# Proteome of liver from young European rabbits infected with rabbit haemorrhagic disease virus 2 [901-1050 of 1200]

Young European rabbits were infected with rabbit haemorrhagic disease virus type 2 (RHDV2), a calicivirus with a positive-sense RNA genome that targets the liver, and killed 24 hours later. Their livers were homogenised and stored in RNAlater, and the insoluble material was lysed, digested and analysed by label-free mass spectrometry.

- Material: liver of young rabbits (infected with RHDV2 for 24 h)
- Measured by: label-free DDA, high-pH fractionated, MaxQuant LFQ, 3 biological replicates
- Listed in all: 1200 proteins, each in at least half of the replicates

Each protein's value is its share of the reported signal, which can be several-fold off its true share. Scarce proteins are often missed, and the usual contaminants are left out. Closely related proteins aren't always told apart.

{"Gene or accession": "PRRC2A", "Accession": "G1TSM9", "Description": "Proline rich coiled-coil 2A", "Abundance (ppm)": 17, "Seen in": "3/3"}
{"Gene or accession": "CPOX", "Accession": "G1SJZ8", "Description": "Coproporphyrinogen oxidase", "Abundance (ppm)": 17, "Seen in": "3/3"}
{"Gene or accession": "GNAS", "Accession": "A0A5F9CPG8", "Description": "GNAS complex locus", "Abundance (ppm)": 17, "Seen in": "3/3"}
{"Gene or accession": "C8G", "Accession": "Q28679", "Description": "Complement component C8 gamma chain", "Abundance (ppm)": 17, "Seen in": "2/3"}
{"Gene or accession": "SLC25A3", "Accession": "A0A5F9DM66", "Description": "Solute carrier family 25 member 3", "Abundance (ppm)": 17, "Seen in": "3/3"}
{"Gene or accession": "OGDHL", "Accession": "A0A5F9D4F9", "Description": "Oxoglutarate dehydrogenase like", "Abundance (ppm)": 17, "Seen in": "3/3"}
{"Gene or accession": "HSD17B14", "Accession": "A0AAT9JA24", "Description": "L-fucose dehydrogenase", "Abundance (ppm)": 17, "Seen in": "2/3"}
{"Gene or accession": "CAST", "Accession": "P08855", "Description": "Calpastatin", "Abundance (ppm)": 17, "Seen in": "2/3"}
{"Gene or accession": "DDX23", "Accession": "G1SFD8", "Description": "RNA helicase", "Abundance (ppm)": 17, "Seen in": "3/3"}
{"Gene or accession": "ZNF326", "Accession": "G1T301", "Description": "Zinc finger protein 326", "Abundance (ppm)": 17, "Seen in": "3/3"}
{"Gene or accession": "MYO18A", "Accession": "A0A5F9CUJ0", "Description": "Myosin XVIIIA", "Abundance (ppm)": 17, "Seen in": "3/3"}
{"Gene or accession": "ATP5MG", "Accession": "U3KM71", "Description": "ATP synthase subunit", "Abundance (ppm)": 17, "Seen in": "2/3"}
{"Gene or accession": "U3KMY5", "Accession": "U3KMY5", "Description": "Complex I-B15", "Abundance (ppm)": 17, "Seen in": "2/3"}
{"Gene or accession": "HDAC1", "Accession": "G1SK67", "Description": "Histone deacetylase 1", "Abundance (ppm)": 17, "Seen in": "3/3"}
{"Gene or accession": "UFM1", "Accession": "A0A5F9DH54", "Description": "Ubiquitin-fold modifier 1", "Abundance (ppm)": 17, "Seen in": "2/3"}
{"Gene or accession": "A0A5F9C2C6", "Accession": "A0A5F9C2C6", "Description": "CSN8_PSD8_EIF3K domain-containing protein", "Abundance (ppm)": 17, "Seen in": "3/3"}
{"Gene or accession": "NME1", "Accession": "G1U7U3", "Description": "Nucleoside diphosphate kinase", "Abundance (ppm)": 16, "Seen in": "2/3"}
{"Gene or accession": "RAVER2", "Accession": "A0A5F9CP30", "Description": "Ribonucleoprotein, PTB binding 2", "Abundance (ppm)": 16, "Seen in": "3/3"}
{"Gene or accession": "GC", "Accession": "P53789", "Description": "Vitamin D-binding protein", "Abundance (ppm)": 16, "Seen in": "2/3"}
{"Gene or accession": "LARS1", "Accession": "A0A5F9DPH3", "Description": "Leucyl-tRNA synthetase", "Abundance (ppm)": 16, "Seen in": "3/3"}
{"Gene or accession": "MIA3", "Accession": "A0A5F9CUC8", "Description": "MIA SH3 domain ER export factor 3", "Abundance (ppm)": 16, "Seen in": "2/3"}
{"Gene or accession": "ATXN2L", "Accession": "G1U0I7", "Description": "Ataxin 2 like", "Abundance (ppm)": 16, "Seen in": "2/3"}
{"Gene or accession": "A0A5F9DVN5", "Accession": "A0A5F9DVN5", "Description": "NADP-retinol dehydrogenase", "Abundance (ppm)": 16, "Seen in": "3/3"}
{"Gene or accession": "PPP2R1A", "Accession": "G1TCZ8", "Description": "Protein phosphatase 2 scaffold subunit Aalpha", "Abundance (ppm)": 16, "Seen in": "3/3"}
{"Gene or accession": "A0A5F9CHL8", "Accession": "A0A5F9CHL8", "Description": "Glutathione S-transferase", "Abundance (ppm)": 15, "Seen in": "2/3"}
{"Gene or accession": "G1TRC0", "Accession": "G1TRC0", "Description": "Uncharacterized protein", "Abundance (ppm)": 15, "Seen in": "3/3"}
{"Gene or accession": "CYP4A6", "Accession": "P14580", "Description": "Cytochrome P450 4A6", "Abundance (ppm)": 15, "Seen in": "2/3"}
{"Gene or accession": "MPO", "Accession": "G1SR65", "Description": "Myeloperoxidase", "Abundance (ppm)": 15, "Seen in": "2/3"}
{"Gene or accession": "NAA50", "Accession": "G1SR25", "Description": "N(alpha)-acetyltransferase 50, NatE catalytic subunit", "Abundance (ppm)": 15, "Seen in": "2/3"}
{"Gene or accession": "TGFBI", "Accession": "Q95215", "Description": "Transforming growth factor-beta-induced protein ig-h3", "Abundance (ppm)": 15, "Seen in": "3/3"}
{"Gene or accession": "STT3A", "Accession": "G1T7W7", "Description": "Dolichyl-diphosphooligosaccharide--protein glycotransferase", "Abundance (ppm)": 15, "Seen in": "3/3"}
{"Gene or accession": "ABCA8", "Accession": "A0A5F9DAE7", "Description": "ATP binding cassette subfamily A member 8", "Abundance (ppm)": 15, "Seen in": "3/3"}
{"Gene or accession": "EIF4G2", "Accession": "P79398", "Description": "Eukaryotic translation initiation factor 4 gamma 2", "Abundance (ppm)": 15, "Seen in": "3/3"}
{"Gene or accession": "C8B", "Accession": "P98137", "Description": "Complement component C8 beta chain", "Abundance (ppm)": 15, "Seen in": "3/3"}
{"Gene or accession": "NAGS", "Accession": "G1TIH6", "Description": "N-acetylglutamate synthase", "Abundance (ppm)": 15, "Seen in": "3/3"}
{"Gene or accession": "GMPPA", "Accession": "U3KNK4", "Description": "GDP-mannose pyrophosphorylase A", "Abundance (ppm)": 15, "Seen in": "2/3"}
{"Gene or accession": "SARS2", "Accession": "G1SDU8", "Description": "Seryl-tRNA synthetase", "Abundance (ppm)": 15, "Seen in": "3/3"}
{"Gene or accession": "HYI", "Accession": "G1TFC9", "Description": "Putative hydroxypyruvate isomerase", "Abundance (ppm)": 15, "Seen in": "3/3"}
{"Gene or accession": "SMARCA5", "Accession": "A0A5F9C422", "Description": "SWI/SNF related, matrix associated, actin dependent regulator of chromatin, subfamily a, member 5", "Abundance (ppm)": 14, "Seen in": "3/3"}
{"Gene or accession": "PSMD5", "Accession": "A0A5F9DE32", "Description": "26S proteasome non-ATPase regulatory subunit 5", "Abundance (ppm)": 14, "Seen in": "3/3"}
{"Gene or accession": "ELAVL1", "Accession": "G1TAE2", "Description": "ELAV-like protein", "Abundance (ppm)": 14, "Seen in": "3/3"}
{"Gene or accession": "CLIC4", "Accession": "A0A5F9DNN9", "Description": "Chloride intracellular channel protein", "Abundance (ppm)": 14, "Seen in": "3/3"}
{"Gene or accession": "A0A5F9C255", "Accession": "A0A5F9C255", "Description": "Adenylosuccinate synthetase", "Abundance (ppm)": 14, "Seen in": "2/3"}
{"Gene or accession": "ILVBL", "Accession": "G1SI54", "Description": "2-hydroxyacyl-CoA lyase 2", "Abundance (ppm)": 14, "Seen in": "3/3"}
{"Gene or accession": "GANC", "Accession": "G1T0T2", "Description": "Gal_mutarotas_2 domain-containing protein", "Abundance (ppm)": 14, "Seen in": "3/3"}
{"Gene or accession": "NFIA", "Accession": "A0A5F9DAC5", "Description": "Nuclear factor 1", "Abundance (ppm)": 14, "Seen in": "2/3"}
{"Gene or accession": "LOC100342119", "Accession": "G1T960", "Description": "Solute carrier organic anion transporter family member", "Abundance (ppm)": 14, "Seen in": "3/3"}
{"Gene or accession": "CUL3", "Accession": "A0A5F9DPU2", "Description": "Cullin 3", "Abundance (ppm)": 14, "Seen in": "3/3"}
{"Gene or accession": "DNM1", "Accession": "A0A5F9C277", "Description": "Dynamin 1", "Abundance (ppm)": 14, "Seen in": "2/3"}
{"Gene or accession": "COX4I1", "Accession": "Q9TTT8", "Description": "Cytochrome c oxidase subunit 4 isoform 1, mitochondrial", "Abundance (ppm)": 14, "Seen in": "2/3"}
{"Gene or accession": "HUWE1", "Accession": "G1SSX2", "Description": "HECT-type E3 ubiquitin transferase", "Abundance (ppm)": 14, "Seen in": "3/3"}
{"Gene or accession": "ABCB11", "Accession": "A0A5F9CTE3", "Description": "Bile salt export pump", "Abundance (ppm)": 14, "Seen in": "3/3"}
{"Gene or accession": "SLC25A20", "Accession": "G1TBL1", "Description": "Solute carrier family 25 member 20", "Abundance (ppm)": 13, "Seen in": "3/3"}
{"Gene or accession": "ABHD11", "Accession": "G1T134", "Description": "Abhydrolase domain containing 11", "Abundance (ppm)": 13, "Seen in": "3/3"}
{"Gene or accession": "FLII", "Accession": "A0A5F9C6K9", "Description": "FLII actin remodeling protein", "Abundance (ppm)": 13, "Seen in": "2/3"}
{"Gene or accession": "G1SQL0", "Accession": "G1SQL0", "Description": "AAA domain-containing protein", "Abundance (ppm)": 13, "Seen in": "2/3"}
{"Gene or accession": "G1SN67", "Accession": "G1SN67", "Description": "SERPIN domain-containing protein", "Abundance (ppm)": 13, "Seen in": "2/3"}
{"Gene or accession": "ANXA3", "Accession": "G1TEM7", "Description": "Annexin", "Abundance (ppm)": 13, "Seen in": "3/3"}
{"Gene or accession": "DPYSL3", "Accession": "G1TUH9", "Description": "Dihydropyrimidinase like 3", "Abundance (ppm)": 13, "Seen in": "2/3"}
{"Gene or accession": "ECM1", "Accession": "G1T1Z5", "Description": "Extracellular matrix protein 1", "Abundance (ppm)": 13, "Seen in": "3/3"}
{"Gene or accession": "PRMT5", "Accession": "G1SGM2", "Description": "Protein arginine N-methyltransferase 5", "Abundance (ppm)": 13, "Seen in": "2/3"}
{"Gene or accession": "TBL2", "Accession": "G1SG41", "Description": "Transducin beta like 2", "Abundance (ppm)": 13, "Seen in": "2/3"}
{"Gene or accession": "PRPF8", "Accession": "G1SCK0", "Description": "Pre-mRNA processing factor 8", "Abundance (ppm)": 13, "Seen in": "3/3"}
{"Gene or accession": "WASL", "Accession": "A0A5F9CJS4", "Description": "WASP like actin nucleation promoting factor", "Abundance (ppm)": 13, "Seen in": "2/3"}
{"Gene or accession": "CHMP2A", "Accession": "G1TC07", "Description": "Charged multivesicular body protein 2A", "Abundance (ppm)": 13, "Seen in": "3/3"}
{"Gene or accession": "FABP7", "Accession": "A0A5F9C4P5", "Description": "Fatty acid binding protein 7", "Abundance (ppm)": 13, "Seen in": "3/3"}
{"Gene or accession": "CPNE3", "Accession": "A0A5F9C0Y5", "Description": "Copine 3", "Abundance (ppm)": 13, "Seen in": "3/3"}
{"Gene or accession": "ME2", "Accession": "A0A5F9CAV1", "Description": "Malic enzyme", "Abundance (ppm)": 13, "Seen in": "3/3"}
{"Gene or accession": "MRPL15", "Accession": "G1SGH2", "Description": "39S ribosomal protein L15, mitochondrial", "Abundance (ppm)": 13, "Seen in": "3/3"}
{"Gene or accession": "GMPS", "Accession": "A0A5F9CX20", "Description": "GMP synthase (glutamine-hydrolyzing)", "Abundance (ppm)": 13, "Seen in": "3/3"}
{"Gene or accession": "PITRM1", "Accession": "A0A5F9CH78", "Description": "Pitrilysin metalloproteinase 1", "Abundance (ppm)": 13, "Seen in": "3/3"}
{"Gene or accession": "CTNNB1", "Accession": "A0A5F9CQS0", "Description": "Catenin beta 1", "Abundance (ppm)": 12, "Seen in": "3/3"}
{"Gene or accession": "DDX42", "Accession": "G1SLI8", "Description": "RNA helicase", "Abundance (ppm)": 12, "Seen in": "3/3"}
{"Gene or accession": "EIF2AK2", "Accession": "A0A5F9CPW7", "Description": "Eukaryotic translation initiation factor 2 alpha kinase 2", "Abundance (ppm)": 12, "Seen in": "3/3"}
{"Gene or accession": "MLEC", "Accession": "G1SV03", "Description": "Malectin", "Abundance (ppm)": 12, "Seen in": "3/3"}
{"Gene or accession": "A0A5F9CB17", "Accession": "A0A5F9CB17", "Description": "Glutathione peroxidase", "Abundance (ppm)": 12, "Seen in": "2/3"}
{"Gene or accession": "ISG15", "Accession": "G1TKK9", "Description": "ISG15 ubiquitin like modifier", "Abundance (ppm)": 12, "Seen in": "2/3"}
{"Gene or accession": "IPO7", "Accession": "G1SSC9", "Description": "Importin 7", "Abundance (ppm)": 12, "Seen in": "3/3"}
{"Gene or accession": "LRRC40", "Accession": "A0A5F9CHN8", "Description": "Leucine rich repeat containing 40", "Abundance (ppm)": 12, "Seen in": "3/3"}
{"Gene or accession": "MPI", "Accession": "A0A5F9CRR4", "Description": "Mannose-6-phosphate isomerase", "Abundance (ppm)": 12, "Seen in": "3/3"}
{"Gene or accession": "VDAC1", "Accession": "Q9TT15", "Description": "Non-selective voltage-gated ion channel VDAC1", "Abundance (ppm)": 12, "Seen in": "3/3"}
{"Gene or accession": "HCFC1", "Accession": "A0A5F9CI43", "Description": "Host cell factor C1", "Abundance (ppm)": 12, "Seen in": "2/3"}
{"Gene or accession": "UBAP2L", "Accession": "A0A5F9CH49", "Description": "Ubiquitin associated protein 2 like", "Abundance (ppm)": 12, "Seen in": "2/3"}
{"Gene or accession": "COPS4", "Accession": "A0A5F9C9X1", "Description": "COP9 signalosome complex subunit 4", "Abundance (ppm)": 11, "Seen in": "3/3"}
{"Gene or accession": "KIF13B", "Accession": "A0A5F9CVG0", "Description": "Kinesin family member 13B", "Abundance (ppm)": 11, "Seen in": "3/3"}
{"Gene or accession": "VPS29", "Accession": "U3KN73", "Description": "Vacuolar protein sorting-associated protein 29", "Abundance (ppm)": 11, "Seen in": "2/3"}
{"Gene or accession": "SERBP1", "Accession": "G1SW77", "Description": "SERPINE1 mRNA-binding protein 1", "Abundance (ppm)": 11, "Seen in": "2/3"}
{"Gene or accession": "GNAQ", "Accession": "A0A5F9CSX2", "Description": "G protein subunit alpha q", "Abundance (ppm)": 11, "Seen in": "3/3"}
{"Gene or accession": "PSMA8", "Accession": "G1SWI7", "Description": "Proteasome endopeptidase complex", "Abundance (ppm)": 11, "Seen in": "3/3"}
{"Gene or accession": "DDX5", "Accession": "A0A5F9DHJ7", "Description": "DEAD box protein 5", "Abundance (ppm)": 11, "Seen in": "2/3"}
{"Gene or accession": "RRM1", "Accession": "G1T5A0", "Description": "Ribonucleoside-diphosphate reductase", "Abundance (ppm)": 11, "Seen in": "2/3"}
{"Gene or accession": "MRPL1", "Accession": "G1SKJ4", "Description": "Mitochondrial ribosomal protein L1", "Abundance (ppm)": 11, "Seen in": "3/3"}
{"Gene or accession": "PIGR", "Accession": "P01832", "Description": "Polymeric immunoglobulin receptor", "Abundance (ppm)": 11, "Seen in": "3/3"}
{"Gene or accession": "A0A5F9D892", "Accession": "A0A5F9D892", "Description": "SH3 domain-containing protein", "Abundance (ppm)": 11, "Seen in": "2/3"}
{"Gene or accession": "A0A5F9D6A8", "Accession": "A0A5F9D6A8", "Description": "RAB18, member RAS oncogene family", "Abundance (ppm)": 11, "Seen in": "3/3"}
{"Gene or accession": "PRCP", "Accession": "A0A5F9DF00", "Description": "Prolylcarboxypeptidase", "Abundance (ppm)": 11, "Seen in": "2/3"}
{"Gene or accession": "ACOT12", "Accession": "G1SNS0", "Description": "Acyl-CoA thioesterase 12", "Abundance (ppm)": 11, "Seen in": "3/3"}
{"Gene or accession": "SON", "Accession": "A0A5F9C5D8", "Description": "SON DNA binding protein", "Abundance (ppm)": 11, "Seen in": "2/3"}
{"Gene or accession": "YTHDF3", "Accession": "G1SVR2", "Description": "YTH N6-methyladenosine RNA binding protein 3", "Abundance (ppm)": 11, "Seen in": "2/3"}
{"Gene or accession": "SRRM2", "Accession": "G1T7D0", "Description": "Serine/arginine repetitive matrix 2", "Abundance (ppm)": 11, "Seen in": "2/3"}
{"Gene or accession": "SMARCD2", "Accession": "G1SLK6", "Description": "SWI/SNF related, matrix associated, actin dependent regulator of chromatin, subfamily d, member 2", "Abundance (ppm)": 11, "Seen in": "3/3"}
{"Gene or accession": "VTA1", "Accession": "A0A5F9CC85", "Description": "Vesicle trafficking 1", "Abundance (ppm)": 10, "Seen in": "2/3"}
{"Gene or accession": "MSRA", "Accession": "G1SJJ9", "Description": "Peptide-methionine (S)-S-oxide reductase", "Abundance (ppm)": 10, "Seen in": "2/3"}
{"Gene or accession": "GLB1L", "Accession": "G1T8T7", "Description": "Galactosidase beta 1 like", "Abundance (ppm)": 10, "Seen in": "3/3"}
{"Gene or accession": "KIF5B", "Accession": "G1TDU0", "Description": "Kinesin-like protein", "Abundance (ppm)": 10, "Seen in": "3/3"}
{"Gene or accession": "G1U5L6", "Accession": "G1U5L6", "Description": "Uncharacterized protein", "Abundance (ppm)": 10, "Seen in": "2/3"}
{"Gene or accession": "EHD3", "Accession": "G1SF06", "Description": "EH domain containing 3", "Abundance (ppm)": 9.9, "Seen in": "3/3"}
{"Gene or accession": "NDUFS2", "Accession": "G1T5J9", "Description": "Complex I-49kD", "Abundance (ppm)": 9.8, "Seen in": "2/3"}
{"Gene or accession": "STEAP4", "Accession": "G1SHU3", "Description": "STEAP4 metalloreductase", "Abundance (ppm)": 9.8, "Seen in": "3/3"}
{"Gene or accession": "ZFR", "Accession": "G1TCA0", "Description": "Zinc finger RNA binding protein", "Abundance (ppm)": 9.8, "Seen in": "2/3"}
{"Gene or accession": "CPPED1", "Accession": "G1SK75", "Description": "Calcineurin-like phosphoesterase domain-containing protein 1", "Abundance (ppm)": 9.8, "Seen in": "2/3"}
{"Gene or accession": "EEF1D", "Accession": "P53787", "Description": "Elongation factor 1-delta", "Abundance (ppm)": 9.7, "Seen in": "3/3"}
{"Gene or accession": "DDX46", "Accession": "G1T2U6", "Description": "RNA helicase", "Abundance (ppm)": 9.7, "Seen in": "3/3"}
{"Gene or accession": "G1SQG6", "Accession": "G1SQG6", "Description": "SERPIN domain-containing protein", "Abundance (ppm)": 9.7, "Seen in": "3/3"}
{"Gene or accession": "C1orf43", "Accession": "A0A5F9DTD6", "Description": "Chromosome 1 open reading frame 43", "Abundance (ppm)": 9.7, "Seen in": "3/3"}
{"Gene or accession": "UMPS", "Accession": "G1SD91", "Description": "OMPdecase", "Abundance (ppm)": 9.7, "Seen in": "2/3"}
{"Gene or accession": "ASPG", "Accession": "G1TF44", "Description": "Asparaginase", "Abundance (ppm)": 9.6, "Seen in": "3/3"}
{"Gene or accession": "ERAP1", "Accession": "A0A5F9DKY6", "Description": "Aminopeptidase", "Abundance (ppm)": 9.6, "Seen in": "2/3"}
{"Gene or accession": "ACTN1", "Accession": "A0A5F9CPF7", "Description": "Actinin alpha 1", "Abundance (ppm)": 9.6, "Seen in": "2/3"}
{"Gene or accession": "CDC5L", "Accession": "G1TDA7", "Description": "Cell division cycle 5 like", "Abundance (ppm)": 9.5, "Seen in": "3/3"}
{"Gene or accession": "SLC2A2", "Accession": "A0A5F9DD98", "Description": "Glucose transporter type 2, liver", "Abundance (ppm)": 9.4, "Seen in": "3/3"}
{"Gene or accession": "CCNK", "Accession": "G1STP0", "Description": "Cyclin K", "Abundance (ppm)": 9.4, "Seen in": "3/3"}
{"Gene or accession": "CLIC1", "Accession": "Q95MF9", "Description": "Chloride intracellular channel protein 1", "Abundance (ppm)": 9.3, "Seen in": "3/3"}
{"Gene or accession": "EIF2B4", "Accession": "P41111", "Description": "Translation initiation factor eIF2B subunit delta", "Abundance (ppm)": 9.3, "Seen in": "3/3"}
{"Gene or accession": "OXNAD1", "Accession": "G1TAE0", "Description": "Oxidoreductase NAD binding domain containing 1", "Abundance (ppm)": 9.2, "Seen in": "2/3"}
{"Gene or accession": "MCCC1", "Accession": "G1T379", "Description": "Methylcrotonoyl-CoA carboxylase 1", "Abundance (ppm)": 9.2, "Seen in": "2/3"}
{"Gene or accession": "PITPNA", "Accession": "P48738", "Description": "Phosphatidylinositol transfer protein alpha isoform", "Abundance (ppm)": 9.1, "Seen in": "3/3"}
{"Gene or accession": "HPRT1", "Accession": "A0A5F9DBK7", "Description": "Hypoxanthine phosphoribosyltransferase", "Abundance (ppm)": 9.1, "Seen in": "2/3"}
{"Gene or accession": "EIF3M", "Accession": "G1SLW8", "Description": "Eukaryotic translation initiation factor 3 subunit M", "Abundance (ppm)": 9.1, "Seen in": "2/3"}
{"Gene or accession": "SF3B3", "Accession": "G1SL60", "Description": "Splicing factor 3b subunit 3", "Abundance (ppm)": 9, "Seen in": "2/3"}
{"Gene or accession": "SMARCC2", "Accession": "G1TDK8", "Description": "SWI/SNF related, matrix associated, actin dependent regulator of chromatin subfamily c member 2", "Abundance (ppm)": 9, "Seen in": "2/3"}
{"Gene or accession": "NPLOC4", "Accession": "G1SKM5", "Description": "NPL4 homolog, ubiquitin recognition factor", "Abundance (ppm)": 9, "Seen in": "3/3"}
{"Gene or accession": "A0A5F9D623", "Accession": "A0A5F9D623", "Description": "Septin-type G domain-containing protein", "Abundance (ppm)": 8.7, "Seen in": "2/3"}
{"Gene or accession": "PPP3CA", "Accession": "A0A5F9D541", "Description": "Serine/threonine-protein phosphatase", "Abundance (ppm)": 8.7, "Seen in": "2/3"}
{"Gene or accession": "ASPA", "Accession": "G1SPT6", "Description": "Aspartoacylase", "Abundance (ppm)": 8.6, "Seen in": "2/3"}
{"Gene or accession": "XPC", "Accession": "G1T0K5", "Description": "XPC complex subunit, DNA damage recognition and repair factor", "Abundance (ppm)": 8.6, "Seen in": "2/3"}
{"Gene or accession": "A0A5F9D7P9", "Accession": "A0A5F9D7P9", "Description": "Structural maintenance of chromosomes protein 1A", "Abundance (ppm)": 8.6, "Seen in": "3/3"}
{"Gene or accession": "ASGR2", "Accession": "G1TMF8", "Description": "Asialoglycoprotein receptor 2", "Abundance (ppm)": 8.5, "Seen in": "2/3"}
{"Gene or accession": "LCN2", "Accession": "G1TRW8", "Description": "Lipocalin 2", "Abundance (ppm)": 8.5, "Seen in": "3/3"}
{"Gene or accession": "SERPINB9", "Accession": "G1SN70", "Description": "Serpin family B member 9", "Abundance (ppm)": 8.5, "Seen in": "2/3"}
{"Gene or accession": "AP2B1", "Accession": "A0A5F9C4A7", "Description": "AP complex subunit beta", "Abundance (ppm)": 8.5, "Seen in": "2/3"}
{"Gene or accession": "LANCL1", "Accession": "G1TE96", "Description": "LanC like 1", "Abundance (ppm)": 8.3, "Seen in": "2/3"}
{"Gene or accession": "ATE1", "Accession": "A0A5F9CIG8", "Description": "Arginyl-tRNA--protein transferase 1", "Abundance (ppm)": 8.3, "Seen in": "2/3"}
{"Gene or accession": "KNG1", "Accession": "A0A5F9CHF0", "Description": "Kininogen 1", "Abundance (ppm)": 8.3, "Seen in": "2/3"}
{"Gene or accession": "IARS2", "Accession": "A0A5F9DLB9", "Description": "Isoleucyl-tRNA synthetase", "Abundance (ppm)": 8.2, "Seen in": "3/3"}
{"Gene or accession": "DRG1", "Accession": "G1TGQ1", "Description": "Developmentally regulated GTP binding protein 1", "Abundance (ppm)": 8.2, "Seen in": "3/3"}
{"Gene or accession": "TXNL1", "Accession": "A0A5F9DAY7", "Description": "Thioredoxin like 1", "Abundance (ppm)": 8.1, "Seen in": "2/3"}
{"Gene or accession": "RHOA", "Accession": "G1T567", "Description": "Ras homolog family member A", "Abundance (ppm)": 8, "Seen in": "2/3"}
{"Gene or accession": "BAZ1B", "Accession": "G1T0U4", "Description": "Bromodomain adjacent to zinc finger domain 1B", "Abundance (ppm)": 8, "Seen in": "2/3"}
{"Gene or accession": "G1T3I0", "Accession": "G1T3I0", "Description": "m7GpppX diphosphatase", "Abundance (ppm)": 8, "Seen in": "2/3"}